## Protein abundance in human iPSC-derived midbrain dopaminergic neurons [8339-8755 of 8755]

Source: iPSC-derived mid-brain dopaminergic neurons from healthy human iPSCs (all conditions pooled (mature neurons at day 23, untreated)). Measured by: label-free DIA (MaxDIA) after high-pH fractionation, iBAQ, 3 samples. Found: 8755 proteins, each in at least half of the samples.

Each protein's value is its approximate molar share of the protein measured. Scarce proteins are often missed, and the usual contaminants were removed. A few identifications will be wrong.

8339. NLRC3 [Q7RTR2] | 2.1 ppm
8340. TBC1D20 [Q96BZ9] | 2.1 ppm
8341. ZNF708 [P17019] | 2.1 ppm
8342. GPBP1 [Q86WP2] | 2.1 ppm
8343. KCNMA1 [Q12791] | 2.1 ppm
8344. TMEM186 [Q96B77] | 2.1 ppm, seen in 2 of 3
8345. HIVEP1 [P15822] | 2 ppm
8346. MSL3 [Q8N5Y2] | 2 ppm
8347. SQSTM1 [Q13501] | 2 ppm
8348. DACT1 [Q9NYF0] | 2 ppm
8349. UBE2B [P63146] | 2 ppm
8350. ZNF513 [Q8N8E2] | 2 ppm
8351. CCNT1 [O60563] | 2 ppm
8352. DIS3L [Q8TF46] | 2 ppm
8353. KCNB2 [Q92953] | 2 ppm
8354. HAUS8 [Q9BT25] | 2 ppm, seen in 2 of 3
8355. RNF121 [Q9H920] | 2 ppm
8356. NEDD1 [Q8NHV4] | 2 ppm
8357. ZNF22 [P17026] | 2 ppm
8358. FMNL1 [O95466] | 2 ppm
8359. TUBA1C [Q9BQE3] | 2 ppm
8360. ZNF423 [Q2M1K9] | 2 ppm
8361. DCP2 [Q8IU60] | 2 ppm
8362. C2CD6 [Q53TS8] | 2 ppm
8363. LINGO2 [Q7L985] | 2 ppm
8364. ALKBH8 [Q96BT7] | 2 ppm
8365. SH2D3A [Q9BRG2] | 2 ppm
8366. SCUBE3 [Q8IX30] | 2 ppm
8367. AKAP6 [Q13023] | 2 ppm
8368. FURIN [P09958] | 2 ppm
8369. ENOX2 [Q16206] | 2 ppm
8370. LYZ [P61626] | 2 ppm
8371. PTER [Q96BW5] | 2 ppm
8372. NPM3 [O75607] | 2 ppm
8373. FEZ2 [Q9UHY8] | 2 ppm, seen in 2 of 3
8374. RDH12 [Q96NR8] | 2 ppm
8375. DNAJC21 [Q5F1R6] | 2 ppm
8376. K7ERQ8 PCAF N-terminal domain-containing protein | 1.9 ppm
8377. HPS4 [Q9NQG7] | 1.9 ppm
8378. SIK1 [P57059] | 1.9 ppm, seen in 2 of 3
8379. FILIP1L [Q4L180] | 1.9 ppm
8380. TJAP1 [Q5JTD0] | 1.9 ppm
8381. SOX3 [P41225] | 1.9 ppm
8382. KANSL1 [Q7Z3B3] | 1.9 ppm
8383. ERBB4 [Q15303] | 1.9 ppm
8384. IVL [P07476] | 1.9 ppm
8385. CDK12 [Q9NYV4] | 1.9 ppm
8386. CPLANE1 [Q9H799] | 1.9 ppm
8387. C2CD2 [Q9Y426] | 1.9 ppm
8388. XYLB [O75191] | 1.9 ppm
8389. TMEM147 [Q9BVK8] | 1.9 ppm
8390. CA8 [P35219] | 1.9 ppm, seen in 2 of 3
8391. KCNA6 [P17658] | 1.9 ppm
8392. NEXMIF [Q5QGS0] | 1.9 ppm
8393. CEP290 [O15078] | 1.9 ppm
8394. CGNL1 [Q0VF96] | 1.9 ppm
8395. NEB [P20929] | 1.9 ppm
8396. MINAR1 [Q9UPX6] | 1.9 ppm
8397. CFTR [P13569] | 1.9 ppm
8398. USP16 [Q9Y5T5] | 1.9 ppm
8399. UBL3 [O95164] | 1.9 ppm
8400. MTRR [Q9UBK8] | 1.8 ppm
8401. CHRAC1 [Q9NRG0] | 1.8 ppm, seen in 2 of 3
8402. CCDC82 [Q8N4S0] | 1.8 ppm
8403. DUOX1 [Q9NRD9] | 1.8 ppm, seen in 2 of 3
8404. PCDH8 [O95206] | 1.8 ppm
8405. TMEM120B [A0PK00] | 1.8 ppm
8406. GLRX2 [Q9NS18] | 1.8 ppm
8407. HCK [P08631] | 1.8 ppm
8408. CSNK1G2 [P78368] | 1.8 ppm
8409. PRKN [O60260] | 1.8 ppm
8410. OGDHL [Q9ULD0] | 1.8 ppm
8411. SH2D5 [Q6ZV89] | 1.8 ppm
8412. ASPM [Q8IZT6] | 1.8 ppm
8413. IQCE [Q6IPM2] | 1.8 ppm
8414. ANKRD6 [Q9Y2G4] | 1.8 ppm
8415. SLC19A1 [P41440] | 1.8 ppm
8416. BICRAL [Q6AI39] | 1.8 ppm
8417. ASXL3 [Q9C0F0] | 1.8 ppm
8418. TEFM [Q96QE5] | 1.8 ppm
8419. MTCL1 [Q9Y4B5] | 1.8 ppm
8420. SMURF2 [Q9HAU4] | 1.8 ppm
8421. PKD2 [Q13563] | 1.8 ppm
8422. OTOF [Q9HC10] | 1.8 ppm
8423. SOX13 [Q9UN79] | 1.7 ppm
8424. CHD5 [Q8TDI0] | 1.7 ppm
8425. RIOK2 [Q9BVS4] | 1.7 ppm
8426. CA11 [O75493] | 1.7 ppm
8427. LPAR2 [Q9HBW0] | 1.7 ppm, seen in 2 of 3
8428. PARP14 [Q460N5] | 1.7 ppm
8429. TTN [Q8WZ42] | 1.7 ppm
8430. FCHO1 [O14526] | 1.7 ppm
8431. ZHX1 [Q9UKY1] | 1.7 ppm
8432. MED25 [Q71SY5] | 1.7 ppm
8433. OSGEPL1 [Q9H4B0] | 1.7 ppm, seen in 2 of 3
8434. MAP3K9 [P80192] | 1.7 ppm
8435. SRSF8 [Q9BRL6] | 1.7 ppm
8436. IL6ST [P40189] | 1.7 ppm
8437. NKAP [Q8N5F7] | 1.7 ppm
8438. ZNF146 [Q15072] | 1.7 ppm, seen in 2 of 3
8439. SFMBT2 [Q5VUG0] | 1.7 ppm
8440. DCHS2 [Q6V1P9] | 1.7 ppm
8441. PDE5A [O76074] | 1.7 ppm
8442. PIEZO2 [Q9H5I5] | 1.7 ppm
8443. PPP4R4 [Q6NUP7] | 1.7 ppm
8444. DPH2 [Q9BQC3] | 1.7 ppm
8445. LIPT2 [A6NK58] | 1.6 ppm
8446. PARP16 [Q8N5Y8] | 1.6 ppm
8447. RIPOR2 [Q9Y4F9] | 1.6 ppm
8448. NAV2 [Q8IVL1] | 1.6 ppm
8449. NHSL3 [Q9P206] | 1.6 ppm
8450. EMILIN3 [Q9NT22] | 1.6 ppm
8451. SLC36A1 [Q7Z2H8] | 1.6 ppm
8452. CA10 [Q9NS85] | 1.6 ppm, seen in 2 of 3
8453. LOXL1 [Q08397] | 1.6 ppm
8454. BAHCC1 [Q9P281] | 1.6 ppm
8455. NECAP2 [Q9NVZ3] | 1.6 ppm
8456. CIR1 [Q86X95] | 1.6 ppm
8457. TLR10 [Q9BXR5] | 1.6 ppm, seen in 2 of 3
8458. STAB1 [Q9NY15] | 1.6 ppm
8459. LETM2 [Q2VYF4] | 1.6 ppm, seen in 2 of 3
8460. SECISBP2 [Q96T21] | 1.6 ppm
8461. ZDHHC20 [Q5W0Z9] | 1.6 ppm, seen in 2 of 3
8462. TOR1B [O14657] | 1.6 ppm
8463. RFX2 [P48378] | 1.6 ppm
8464. RGMB [Q6NW40] | 1.6 ppm
8465. PLEKHA2 [Q9HB19] | 1.6 ppm, seen in 2 of 3
8466. GINS3 [Q9BRX5] | 1.6 ppm, seen in 2 of 3
8467. LARP1B [Q659C4] | 1.6 ppm
8468. ANKRD20A1 [A0A494C151] | 1.6 ppm
8469. MEF2A [Q02078] | 1.6 ppm, seen in 2 of 3
8470. LCA5 [Q86VQ0] | 1.5 ppm
8471. MTUS2 [Q5JR59] | 1.5 ppm
8472. ITPR1 [Q14643] | 1.5 ppm
8473. ZNF264 [O43296] | 1.5 ppm
8474. ARID4A [P29374] | 1.5 ppm
8475. RBM33 [Q96EV2] | 1.5 ppm
8476. TYK2 [P29597] | 1.5 ppm
8477. YJU2B [P13994] | 1.5 ppm
8478. ZFP64 [Q9NTW7] | 1.5 ppm
8479. ZC3H6 [P61129] | 1.5 ppm
8480. HIVEP3 [Q5T1R4] | 1.5 ppm
8481. ZNF14 [P17017] | 1.5 ppm
8482. PWWP2A [Q96N64] | 1.5 ppm, seen in 2 of 3
8483. MPLKIP [Q8TAP9] | 1.5 ppm
8484. SLC38A2 [Q96QD8] | 1.5 ppm
8485. RNF168 [Q8IYW5] | 1.5 ppm
8486. FAM124A [Q86V42] | 1.5 ppm
8487. SNAPC4 [Q5SXM2] | 1.5 ppm
8488. JADE1 [Q6IE81] | 1.5 ppm
8489. SLC45A1 [Q9Y2W3] | 1.5 ppm
8490. ITPR3 [Q14573] | 1.5 ppm
8491. CUX2 [O14529] | 1.5 ppm
8492. MED11 [Q9P086] | 1.5 ppm
8493. SLC35F6 [Q8N357] | 1.5 ppm
8494. ACSS1 [Q9NUB1] | 1.5 ppm
8495. CLMP [Q9H6B4] | 1.4 ppm
8496. LGI4 [Q8N135] | 1.4 ppm
8497. ASIC2 [Q16515] | 1.4 ppm
8498. WWC1 [Q8IX03] | 1.4 ppm
8499. SGSM1 [Q2NKQ1] | 1.4 ppm
8500. HIVEP2 [P31629] | 1.4 ppm
8501. RRAS [P10301] | 1.4 ppm
8502. ZWILCH [Q9H900] | 1.4 ppm
8503. KIF14 [Q15058] | 1.4 ppm
8504. ZBTB21 [Q9ULJ3] | 1.4 ppm
8505. SSTR2 [P30874] | 1.4 ppm
8506. PDCD2L [Q9BRP1] | 1.4 ppm
8507. MYH11 [P35749] | 1.4 ppm
8508. PAPSS2 [O95340] | 1.4 ppm
8509. SEMA4F [O95754] | 1.4 ppm
8510. BBS5 [Q8N3I7] | 1.4 ppm, seen in 2 of 3
8511. PROX1 [Q92786] | 1.4 ppm
8512. OXNAD1 [Q96HP4] | 1.4 ppm
8513. PEX26 [Q7Z412] | 1.4 ppm, seen in 2 of 3
8514. DNAAF2 [Q9NVR5] | 1.4 ppm
8515. COQ10A [Q96MF6] | 1.4 ppm
8516. ARX [Q96QS3] | 1.3 ppm
8517. ST6GALNAC3 [Q8NDV1] | 1.3 ppm
8518. DOCK5 [Q9H7D0] | 1.3 ppm
8519. MAST2 [Q6P0Q8] | 1.3 ppm
8520. SLC39A7 [Q92504] | 1.3 ppm
8521. MROH2B [Q7Z745] | 1.3 ppm
8522. TNFAIP1 [Q13829] | 1.3 ppm
8523. LMO4 [P61968] | 1.3 ppm
8524. C18orf21 [Q32NC0] | 1.3 ppm, seen in 2 of 3
8525. AGGF1 [Q8N302] | 1.3 ppm, seen in 2 of 3
8526. AMH [P03971] | 1.3 ppm
8527. ZNF773 [Q6PK81] | 1.3 ppm, seen in 2 of 3
8528. SMARCD2 [Q92925] | 1.3 ppm
8529. LAMA2 [P24043] | 1.3 ppm
8530. CDC42BPG [Q6DT37] | 1.3 ppm
8531. PCDHGA3 [Q9Y5H0] | 1.3 ppm
8532. SIPA1 [Q96FS4] | 1.3 ppm
8533. ANOS1 [P23352] | 1.3 ppm
8534. MYO19 [Q96H55] | 1.3 ppm
8535. ZNF430 [Q9H8G1] | 1.3 ppm
8536. NOTCH3 [Q9UM47] | 1.3 ppm
8537. RRM2 [P31350] | 1.3 ppm
8538. LRRCC1 [Q9C099] | 1.3 ppm, seen in 2 of 3
8539. REPS2 [Q8NFH8] | 1.3 ppm, seen in 2 of 3
8540. CCDC134 [Q9H6E4] | 1.3 ppm
8541. ZCCHC14 [Q8WYQ9] | 1.3 ppm, seen in 2 of 3
8542. GRIN2B [Q13224] | 1.2 ppm
8543. HMGXB3 [Q12766] | 1.2 ppm
8544. ZSWIM6 [Q9HCJ5] | 1.2 ppm, seen in 2 of 3
8545. ZNF432 [O94892] | 1.2 ppm
8546. REV3L [O60673] | 1.2 ppm
8547. DSEL [Q8IZU8] | 1.2 ppm
8548. GAB1 [Q13480] | 1.2 ppm
8549. RC3H1 [Q5TC82] | 1.2 ppm
8550. TIMELESS [Q9UNS1] | 1.2 ppm
8551. ZNF660 [Q6AZW8] | 1.2 ppm
8552. INPP5B [P32019] | 1.2 ppm
8553. PLEKHM3 [Q6ZWE6] | 1.2 ppm
8554. DNPH1 [O43598] | 1.2 ppm
8555. FSIP2 [Q5CZC0] | 1.2 ppm
8556. PCSK6 [P29122] | 1.2 ppm
8557. ZNF460 [Q14592] | 1.2 ppm
8558. AMER3 [Q8N944] | 1.2 ppm
8559. SUMF1 [Q8NBK3] | 1.2 ppm
8560. SNX33 [Q8WV41] | 1.2 ppm, seen in 2 of 3
8561. ZNF84 [P51523] | 1.2 ppm
8562. MAP3K3 [Q99759] | 1.2 ppm
8563. EDRF1 [Q3B7T1] | 1.2 ppm
8564. ZFP62 [Q8NB50] | 1.2 ppm
8565. ADAM12 [O43184] | 1.2 ppm, seen in 2 of 3
8566. TRIM68 [Q6AZZ1] | 1.2 ppm
8567. DMTF1 [Q9Y222] | 1.2 ppm
8568. NAT1 [P18440] | 1.2 ppm
8569. PIAS3 [Q9Y6X2] | 1.1 ppm, seen in 2 of 3
8570. EFCAB5 [A4FU69] | 1.1 ppm
8571. TCF7L2 [Q9NQB0] | 1.1 ppm
8572. PRAMEF12 [O95522] | 1.1 ppm, seen in 2 of 3
8573. PRDM15 [P57071] | 1.1 ppm
8574. SIPA1L1 [O43166] | 1.1 ppm
8575. ZBTB8B [Q8NAP8] | 1.1 ppm
8576. SLC6A17 [Q9H1V8] | 1.1 ppm
8577. NEK5 [Q6P3R8] | 1.1 ppm, seen in 2 of 3
8578. KDM4C [Q9H3R0] | 1.1 ppm
8579. CACNB2 [Q08289] | 1.1 ppm
8580. CSMD1 [Q96PZ7] | 1.1 ppm
8581. PKNOX2 [Q96KN3] | 1.1 ppm
8582. TULP3 [O75386] | 1.1 ppm
8583. GTDC1 [Q4AE62] | 1.1 ppm
8584. ANKRD30A [Q9BXX3] | 1.1 ppm
8585. TUT1 [Q9H6E5] | 1.1 ppm
8586. NFIL3 [Q16649] | 1.1 ppm
8587. ANKRD18A [Q8IVF6] | 1 ppm
8588. HERPUD1 [Q15011] | 1 ppm
8589. OBSCN [Q5VST9] | 1 ppm
8590. NCAPG2 [Q86XI2] | 1 ppm
8591. CACUL1 [Q86Y37] | 1 ppm
8592. C4orf50 [Q6ZRC1] | 1 ppm
8593. DNAH3 [Q8TD57] | 1 ppm
8594. DLL1 [O00548] | 1 ppm
8595. ZBTB20 [Q9HC78] | 1 ppm
8596. EFCC1 [Q9HA90] | 1 ppm, seen in 2 of 3
8597. PCDHB13 [Q9Y5F0] | 1 ppm, seen in 2 of 3
8598. AZGP1 [P25311] | 1 ppm, seen in 2 of 3
8599. GRM5 [P41594] | 1 ppm, seen in 2 of 3
8600. CABLES2 [Q9BTV7] | 1 ppm
8601. CC2D2B [Q6DHV5] | 0.98 ppm
8602. TNS3 [Q68CZ2] | 0.98 ppm, seen in 2 of 3
8603. TMEM39B [Q9GZU3] | 0.97 ppm
8604. ZNF507 [Q8TCN5] | 0.97 ppm
8605. TESK1 [Q15569] | 0.97 ppm, seen in 2 of 3
8606. CC2D2A [Q9P2K1] | 0.95 ppm
8607. PHTF2 [Q8N3S3] | 0.94 ppm, seen in 2 of 3
8608. PCK1 [P35558] | 0.94 ppm
8609. TRIM5 [Q9C035] | 0.93 ppm, seen in 2 of 3
8610. ICE2 [Q659A1] | 0.93 ppm
8611. STAT5A [P42229] | 0.92 ppm
8612. KLHL8 [Q9P2G9] | 0.92 ppm
8613. O00370 LINE-1 retrotransposable element ORF2 protein | 0.92 ppm
8614. MAGEL2 [Q9UJ55] | 0.9 ppm, seen in 2 of 3
8615. ZNF197 [O14709] | 0.89 ppm
8616. ZNF106 [Q9H2Y7] | 0.89 ppm
8617. DTNB [O60941] | 0.89 ppm
8618. PLPP3 [O14495] | 0.89 ppm
8619. WNT5B [Q9H1J7] | 0.88 ppm
8620. LRP10 [Q7Z4F1] | 0.88 ppm
8621. TMEM62 [Q0P6H9] | 0.88 ppm, seen in 2 of 3
8622. PCDHGB1 [Q9Y5G3] | 0.88 ppm, seen in 2 of 3
8623. GON4L/YY1AP1 [Q3T8J9] | 0.87 ppm
8624. GPRASP3 [Q6PI77] | 0.87 ppm
8625. GPR19 [Q15760] | 0.86 ppm
8626. RNF130 [Q86XS8] | 0.86 ppm
8627. PPP1R35 [Q8TAP8] | 0.85 ppm
8628. KCTD6 [Q8NC69] | 0.84 ppm, seen in 2 of 3
8629. KDM4D [Q6B0I6] | 0.84 ppm, seen in 2 of 3
8630. KSR2 [Q6VAB6] | 0.83 ppm
8631. ARHGAP18 [Q8N392] | 0.83 ppm
8632. TRAF4 [Q9BUZ4] | 0.83 ppm
8633. ANKEF1 [Q9NU02] | 0.82 ppm
8634. ZNF540 [Q8NDQ6] | 0.82 ppm
8635. TMEM151B [Q8IW70] | 0.82 ppm
8636. MAP3K13 [O43283] | 0.82 ppm
8637. SKI [P12755] | 0.82 ppm
8638. KIF17 [Q9P2E2] | 0.81 ppm
8639. GLB1L [Q6UWU2] | 0.81 ppm
8640. SLC9A7 [Q96T83] | 0.8 ppm
8641. BUD23 [O43709] | 0.8 ppm
8642. ANKRD52 [Q8NB46] | 0.8 ppm
8643. PCDHB16 [Q9NRJ7] | 0.79 ppm, seen in 2 of 3
8644. MAST3 [O60307] | 0.79 ppm, seen in 2 of 3
8645. ADCY1 [Q08828] | 0.78 ppm
8646. RASGRP2 [Q7LDG7] | 0.77 ppm, seen in 2 of 3
8647. ZNF697/ZNF774 [Q5TEC3] | 0.77 ppm
8648. MANEA [Q5SRI9] | 0.77 ppm
8649. LOC400499 [M0QZD8] | 0.76 ppm
8650. HDAC7 [Q8WUI4] | 0.76 ppm, seen in 2 of 3
8651. RGPD2/RGPD1 [P0DJD1] | 0.75 ppm
8652. KIAA0232 [Q92628] | 0.75 ppm
8653. SRRM4 [A7MD48] | 0.75 ppm
8654. RYBP [Q8N488] | 0.75 ppm
8655. TFPT [P0C1Z6] | 0.74 ppm, seen in 2 of 3
8656. SPEG [Q15772] | 0.74 ppm
8657. SYTL2 [Q9HCH5] | 0.74 ppm
8658. CDC42EP1 [Q00587] | 0.74 ppm
8659. ZBTB24 [O43167] | 0.74 ppm, seen in 2 of 3
8660. TRIM65 [Q6PJ69] | 0.73 ppm
8661. MMRN2 [Q9H8L6] | 0.73 ppm
8662. TLE4 [Q04727] | 0.71 ppm
8663. MAPK4 [P31152] | 0.7 ppm
8664. ZXDC/ZXDA/ZXDB [Q2QGD7] | 0.7 ppm, seen in 2 of 3
8665. COL12A1 [Q99715] | 0.7 ppm
8666. SCG5 [P05408] | 0.69 ppm
8667. CASP2 [P42575] | 0.69 ppm, seen in 2 of 3
8668. DDX55 [Q8NHQ9] | 0.69 ppm
8669. USP36 [Q9P275] | 0.69 ppm
8670. SPICE1 [Q8N0Z3] | 0.69 ppm, seen in 2 of 3
8671. CCDC73 [Q6ZRK6] | 0.68 ppm
8672. TBC1D8 [O95759] | 0.68 ppm
8673. PLEKHA7 [Q6IQ23] | 0.68 ppm
8674. DPYD [Q12882] | 0.67 ppm
8675. IP6K2 [Q9UHH9] | 0.67 ppm, seen in 2 of 3
8676. RHOQ [P17081] | 0.66 ppm
8677. UNC5A [Q6ZN44] | 0.66 ppm, seen in 2 of 3
8678. PRAMEF17/PRAMEF33/PRAMEF10/… [Q5VTA0] | 0.66 ppm, seen in 2 of 3
8679. SUPT20H [Q8NEM7] | 0.66 ppm
8680. EIF2D [P41214] | 0.65 ppm
8681. GRM4 [Q14833] | 0.65 ppm, seen in 2 of 3
8682. CHRD [Q9H2X0] | 0.64 ppm, seen in 2 of 3
8683. GBA3 [Q9H227] | 0.64 ppm
8684. RYR3 [Q15413] | 0.64 ppm
8685. MYO10 [Q9HD67] | 0.62 ppm
8686. TAOK3 [Q9H2K8] | 0.62 ppm
8687. PP2D1 [A8MPX8] | 0.61 ppm
8688. EIF4E3 [Q8N5X7] | 0.61 ppm, seen in 2 of 3
8689. FAM161A [Q3B820] | 0.6 ppm
8690. ADGRA3 [Q8IWK6] | 0.6 ppm
8691. ERCC6L [Q2NKX8] | 0.59 ppm
8692. PAOX [Q6QHF9] | 0.58 ppm
8693. PDE3B [Q13370] | 0.57 ppm, seen in 2 of 3
8694. ARHGEF5 [Q12774] | 0.55 ppm, seen in 2 of 3
8695. MEGF10 [Q96KG7] | 0.52 ppm, seen in 2 of 3
8696. DNAH5 [Q8TE73] | 0.51 ppm
8697. NOMO1 [Q15155] | 0.51 ppm
8698. RGPD8 [O14715] | 0.51 ppm
8699. DISP3 [Q9P2K9] | 0.5 ppm
8700. MAP3K14 [Q99558] | 0.5 ppm
8701. PPP1R13L [Q8WUF5] | 0.49 ppm, seen in 2 of 3
8702. HSPG2 [P98160] | 0.49 ppm
8703. ANKRD12 [Q6UB98] | 0.48 ppm
8704. JADE3 [Q92613] | 0.48 ppm
8705. ACACB [O00763] | 0.47 ppm
8706. TLE2 [Q04725] | 0.45 ppm
8707. PER1 [O15534] | 0.44 ppm, seen in 2 of 3
8708. PDE3A [Q14432] | 0.42 ppm
8709. CSRNP3 [Q8WYN3] | 0.42 ppm, seen in 2 of 3
8710. RGPD3 [A6NKT7] | 0.42 ppm
8711. SPATA2 [Q9UM82] | 0.42 ppm
8712. CSMD2 [Q7Z408] | 0.41 ppm
8713. MAP3K1 [Q13233] | 0.4 ppm, seen in 2 of 3
8714. CADPS2 [Q86UW7] | 0.4 ppm
8715. INO80D [Q53TQ3] | 0.4 ppm
8716. TMEM260 [Q9NX78] | 0.39 ppm
8717. NR4A3 [Q92570] | 0.39 ppm
8718. TNFAIP2 [Q03169] | 0.38 ppm, seen in 2 of 3
8719. ZFPM1 [Q8IX07] | 0.38 ppm
8720. PRKG1 [Q13976] | 0.37 ppm
8721. TONSL [Q96HA7] | 0.36 ppm, seen in 2 of 3
8722. HECTD2 [Q5U5R9] | 0.36 ppm
8723. ATAD2 [Q6PL18] | 0.36 ppm
8724. PSEN1 [P49768] | 0.36 ppm, seen in 2 of 3
8725. SEMA6B [Q9H3T3] | 0.35 ppm, seen in 2 of 3
8726. SLC35A3 [A0A1C7CYW3] | 0.34 ppm
8727. CDS1 [Q92903] | 0.32 ppm
8728. KAT6B [Q8WYB5] | 0.3 ppm, seen in 2 of 3
8729. KIFC1 [Q9BW19] | 0.29 ppm, seen in 2 of 3
8730. ZHX3 [Q9H4I2] | 0.27 ppm
8731. PPP2R2C [Q9Y2T4] | 0.25 ppm, seen in 2 of 3
8732. SPTB [P11277] | 0.25 ppm
8733. RESF1 [Q9HCM1] | 0.25 ppm
8734. ITFG2 [Q969R8] | 0.25 ppm
8735. ZNF606 [Q8WXB4] | 0.25 ppm
8736. NSL1 [Q96IY1] | 0.25 ppm, seen in 2 of 3
8737. ATAD3B [Q5T9A4] | 0.24 ppm, seen in 2 of 3
8738. LRP3 [O75074] | 0.23 ppm
8739. PID1 [Q7Z2X4] | 0.22 ppm
8740. CDC42EP3 [Q9UKI2] | 0.21 ppm
8741. TEPSIN [Q96N21] | 0.2 ppm
8742. ELF1 [P32519] | 0.18 ppm
8743. ZNF420 [Q8TAQ5] | 0.16 ppm, seen in 2 of 3
8744. CDK4 [P11802] | 0.16 ppm, seen in 2 of 3
8745. TNR [Q92752] | 0.14 ppm, seen in 2 of 3
8746. GTF2IRD1 [Q9UHL9] | 0.14 ppm, seen in 2 of 3
8747. USP9Y [O00507] | 0.12 ppm
8748. COP1 [Q8NHY2] | 0.11 ppm, seen in 2 of 3
8749. MLLT6 [P55198] | 0.11 ppm, seen in 2 of 3
8750. LRP12 [Q9Y561] | 0.11 ppm, seen in 2 of 3
8751. RIPK2 [O43353] | 0.087 ppm
8752. GBX2 [P52951] | 0.085 ppm, seen in 2 of 3
8753. HHIP [Q96QV1] | 0.074 ppm, seen in 2 of 3
8754. ZNF217 [O75362] | 0.055 ppm
8755. SP1 [P08047] | 0.02 ppm